## splE – Serine protease SplE, Staphylococcus aureus [Q2FFT3]

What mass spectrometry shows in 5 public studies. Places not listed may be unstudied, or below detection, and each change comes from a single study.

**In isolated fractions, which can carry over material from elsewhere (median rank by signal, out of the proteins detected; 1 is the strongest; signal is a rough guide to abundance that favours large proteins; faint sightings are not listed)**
  cultured cells, culture medium | no. 110 of 560 (4 studies, 24 to 140)

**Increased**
  6 h vs 3 h of growth, in secreted proteins from Staphylococcus aureus USA300 LAC cultures grown in TSB: 7.5-fold (n=4)
  growth in milk vs growth on bovine serum, in Staphylococcus aureus JE2 (MRSA) cultures grown on agar: quantified only in Milk (n=5)

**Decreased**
  xdrA mutant vs wild type, mid-exponential phase (5 h), in secreted proteins (TCA-precipitated culture supernatant) of Staphylococcus aureus USA300 LAC grown in TSB for 5 h: 3.7-fold (n=3)
  SS1045B (0.5 uM, 18 h) vs DMSO vehicle, in culture supernatant (secretome) of methicillin-resistant Staphylococcus aureus MRSA-1369 grown in chemically defined medium: 2.5-fold (n=3)
  growth on bovine serum vs growth on BHI, in Staphylococcus aureus JE2 (MRSA) cultures grown on agar: quantified only in BHI (n=5)